== PF3D7_1233200.1 (Uncharacterized protein) in Plasmodium falciparum ==

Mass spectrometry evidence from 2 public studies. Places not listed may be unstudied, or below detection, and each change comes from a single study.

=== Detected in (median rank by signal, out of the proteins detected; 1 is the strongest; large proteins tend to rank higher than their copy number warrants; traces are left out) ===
• gametocytes; #2000 of 4300 (1 study)
• cultured cells; #2700 of 4100 (1 study)

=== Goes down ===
• GD1 knockout vs wild type, day 3, in Plasmodium falciparum gametocytes in cultured human red blood cells: 1.5× (n=5)
• GD1 knockout vs wild type, day 5, in Plasmodium falciparum gametocytes in cultured human red blood cells: 2× (n=5)
• DPL deletion vs wild type, day 6, in Plasmodium falciparum IGP2 gametocytes in cultured human red blood cells: 2× (n=4)
• DPL deletion vs wild type, day 9, in Plasmodium falciparum IGP2 gametocytes in cultured human red blood cells: 2.1× (n=4)
• DPL deletion vs wild type, day 12, in Plasmodium falciparum IGP2 gametocytes in cultured human red blood cells: 2.1× (n=4)

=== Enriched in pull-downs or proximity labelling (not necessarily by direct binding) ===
• SPM3-BirA*-GFP pull-down vs parental control pull-down, in streptavidin pull-downs from Plasmodium falciparum 3D7-iGP stage III gametocytes grown in human erythrocytes: 2.2× (n=3)